MARCKS (Myristoylated alanine-rich C-kinase substrate) in Macaca mulatta [A0A1D5Q102]

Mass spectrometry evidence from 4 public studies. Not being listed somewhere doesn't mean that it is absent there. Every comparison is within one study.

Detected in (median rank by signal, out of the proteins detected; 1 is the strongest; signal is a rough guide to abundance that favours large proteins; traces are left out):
* entorhinal cortex  #160 of 1300 (1 study)
* dorsolateral prefrontal cortex  #170 of 1100 (1 study)
* primary visual cortex  #240 of 1200 (1 study)
* cerebrospinal fluid  #460 of 750 (1 study)

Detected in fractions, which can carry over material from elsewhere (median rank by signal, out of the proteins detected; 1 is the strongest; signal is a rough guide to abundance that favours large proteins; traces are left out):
* prefrontal cortex, heat-stable fraction  #110 of 1200 (1 study)

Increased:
* albumin-depleted amniotic fluid from pregnant rhesus macaques; gestation day 110 vs day 85: 2× (n=7)
* albumin-depleted amniotic fluid from pregnant rhesus macaques; gestation day 135 vs day 85: 1.8× (n=7)